Arabidopsis thaliana AMI1, Amidase 1

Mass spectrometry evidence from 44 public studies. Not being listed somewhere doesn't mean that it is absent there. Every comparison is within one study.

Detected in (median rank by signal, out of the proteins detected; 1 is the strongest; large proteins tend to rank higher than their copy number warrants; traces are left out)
* leaf epidermis — rank 480 of 3700 (1 study)
* leaf epidermis (Arabidopsis thaliana with Fusarium graminearum) — rank 710 of 3600 (1 study)
* shoot — rank 1400 of 4400 (5 studies, 830 to 2800)
* leaf — rank 1100 of 2600 (13 studies, middle half 810 to 1400)
* seedling — rank 1500 of 4700 (13 studies, middle half 1100 to 1900)
* rosette — rank 1300 of 3100 (4 studies, 790 to 2100)
* whole plant — rank 1900 of 4600 (5 studies, 1800 to 2400)
* seedling (Arabidopsis thaliana with Actinacidiphila bryophytorum) — rank 1400 of 2400 (1 study)
* seedling (Arabidopsis thaliana with Actinacidiphila cocklensis) — rank 1500 of 2400 (1 study)
* cell suspension culture — rank 2400 of 4800 (1 study)
* seed — rank 3300 of 7800 (1 study)

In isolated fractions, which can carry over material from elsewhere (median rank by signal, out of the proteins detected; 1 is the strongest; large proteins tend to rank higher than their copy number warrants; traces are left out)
* leaf apoplast, apoplastic fluid — rank 420 of 1800 (1 study)
* leaf apoplast, apoplastic fluid (Arabidopsis thaliana with Albugo laibachii) — rank 580 of 2000 (1 study)
* cell suspension culture, soluble fraction — rank 1300 of 6000 (1 study)

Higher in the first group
* 48 h white light vs 0 h (etiolated) [whole seedlings of Arabidopsis thaliana Col-0 grown 3 days in the dark]: 3.9× (n=3)
* 72 h white light vs 0 h (etiolated) [whole seedlings of Arabidopsis thaliana Col-0 grown 3 days in the dark]: 4.2× (n=3)
* 96 h white light vs 0 h (etiolated) [whole seedlings of Arabidopsis thaliana Col-0 grown 3 days in the dark]: 4× (n=3)
* carbon starvation vs control with carbon, in atg5 knockout [Arabidopsis thaliana plants]: 2.1× (n=4)
* carbon starvation vs control with carbon, in atg7 knockout [Arabidopsis thaliana plants]: 1.8× (n=4)
* carbon starvation vs control with carbon, in atg8 nine-gene mutant [Arabidopsis thaliana plants]: 2× (n=4)